# YMR262W – Uncharacterized deoxyribonuclease YMR262W, Saccharomyces cerevisiae [P38430]

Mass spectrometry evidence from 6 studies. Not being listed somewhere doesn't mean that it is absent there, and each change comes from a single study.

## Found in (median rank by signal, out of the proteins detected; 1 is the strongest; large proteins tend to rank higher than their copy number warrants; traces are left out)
- colonies	no. 1700 of 2500 (1 study)
- cultured cells	no. 2400 of 3600 (3 studies, 2200 to 2700)

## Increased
- psr1 psr2 double deletion vs wild type — Saccharomyces cerevisiae P1 strain colonies grown 4 days on GMA medium — 1.6x (n=3)
- tunicamycin (4 h) vs untreated — wild-type Saccharomyces cerevisiae cells grown in SCD medium — 6.8x (n=4)
- tunicamycin (4 h) vs untreated, in rpn4 deletion cells — wild-type Saccharomyces cerevisiae cells grown in SCD medium — 3.9x (n=4)
- ethanol vs glucose as carbon source, wild type — Saccharomyces cerevisiae cells — 2.4x (n=4)

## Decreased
- oleate vs glucose as carbon source — whole cells of Saccharomyces cerevisiae strain BY4741 — 1.5x (n=4)